## GFP-negative cortical cells of GAD67-GFP mice 24 h after contralateral traumatic brain injury versus sham

Juvenile GAD67-GFP mice received a controlled cortical impact to one hemisphere or a sham operation. After 24 h, cortex from the opposite, uninjured hemisphere was dissociated, and the non-fluorescent cells were collected by sorting. These are all cell types other than GABAergic interneurons, including excitatory neurons, glia and vascular cells.

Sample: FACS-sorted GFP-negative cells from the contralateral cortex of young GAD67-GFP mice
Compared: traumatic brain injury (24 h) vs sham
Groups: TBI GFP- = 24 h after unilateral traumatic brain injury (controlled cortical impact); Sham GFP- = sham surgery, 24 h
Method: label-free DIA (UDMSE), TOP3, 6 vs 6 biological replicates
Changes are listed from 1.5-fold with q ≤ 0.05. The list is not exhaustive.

Of 3254 proteins tested, 1 was higher and none lower in “TBI GFP-” than in “Sham GFP-”.

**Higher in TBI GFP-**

| gene | fold | q |
| --- | --- | --- |
| Ube2v1 | 2.1× | 0.007 |

Ube2v1, a ubiquitin-conjugating enzyme variant that works with Ubc13 in K63-linked ubiquitination, rose after injury. Because this fraction is a mixture of cell types, a change could come from any of them or from a shift in their proportions.